MAGIX (PDZ domain-containing protein MAGIX) in Homo sapiens

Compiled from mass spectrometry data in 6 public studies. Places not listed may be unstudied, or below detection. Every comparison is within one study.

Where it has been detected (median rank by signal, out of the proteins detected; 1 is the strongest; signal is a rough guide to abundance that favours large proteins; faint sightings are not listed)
• dental pulp stem cells; no. 2700 of 4400 (1 study)
• hepatocytes; no. 3600 of 5100 (1 study)
• PC-3 cells; no. 5800 of 9000 (1 study)
• NCI-H660 cells; no. 6300 of 9500 (1 study)

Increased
• day 17 of differentiation vs day 0, in human induced pluripotent stem cells differentiated into keratinocytes in culture: quantified only in Day 17 (n=5)

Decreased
• passage 0 vs day 17 of differentiation, in human induced pluripotent stem cells differentiated into keratinocytes in culture: quantified only in Day 17 (n=5)
• squamous cell carcinoma vs adenocarcinoma, in early-stage non-small cell lung cancer tumours: 2.2x (n=32)
• large cell carcinoma vs adenocarcinoma, in early-stage non-small cell lung cancer tumours: 1.6x (n=22)
• large cell neuroendocrine carcinoma vs adenocarcinoma, in early-stage non-small cell lung cancer tumours: 1.7x (n=10)

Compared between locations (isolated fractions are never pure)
• liver sinusoidal endothelial cells vs hepatocytes, in Homo sapiens: quantified only in Hepatocytes (n=3)

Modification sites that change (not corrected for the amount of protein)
• S268 phosphorylation (Q9H6Y5): 10% serum (10 min) vs untreated, in human BT-474 cells: 2.6x lower (n=4)